# Genetic interactor of prohibitin 7, mitochondrial (GEP7) in Saccharomyces cerevisiae

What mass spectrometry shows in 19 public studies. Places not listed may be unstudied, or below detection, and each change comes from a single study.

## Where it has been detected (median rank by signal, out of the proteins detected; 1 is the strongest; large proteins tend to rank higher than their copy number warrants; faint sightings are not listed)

- cultured cells  rank 2400 of 4000 (12 studies, middle half 2100 to 2600)

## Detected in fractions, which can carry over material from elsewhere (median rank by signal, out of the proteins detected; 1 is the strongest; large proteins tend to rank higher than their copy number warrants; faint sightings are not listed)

- cultured cells, mitochondria  rank 560 of 2700 (4 studies, 380 to 950)

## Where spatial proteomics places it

- cytosol (UniProt gives mitochondrion)  yeast cells

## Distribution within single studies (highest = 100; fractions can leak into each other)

- fractions of cultured cells: 3,000 g pellet 100, 1,000 g pellet 92, 6,000 g pellet 20

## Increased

- nitrogen limitation (C/N 50) vs carbon limitation, in Saccharomyces cerevisiae chemostat cultures at dilution rate 0.2 per hour: 1.9x (n=2)
- glycerol-evolved clones vs parental strain, grown in the glycerol evolution medium, in diploid wine yeast Saccharomyces cerevisiae cultures grown in the glycerol evolution medium (glycerol, phenylalanine, threonine): 2x (n=3)
- ethanol vs glucose as carbon source, wild type, in Saccharomyces cerevisiae cells: quantified only in WT ethanol (n=4)
- oleate vs glucose as carbon source, in whole cells of Saccharomyces cerevisiae strain BY4741: 1.8x (n=4)

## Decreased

- 2 h recovery vs YPE growth, wild type, in Saccharomyces cerevisiae cells: 1.5x (n=3)

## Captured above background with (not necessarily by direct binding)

- Aim11-HA pull-down vs empty vector, in anti-HA immunoprecipitates from isolated mitochondria of Saccharomyces cerevisiae: quantified only in Aim11-HA (n=2)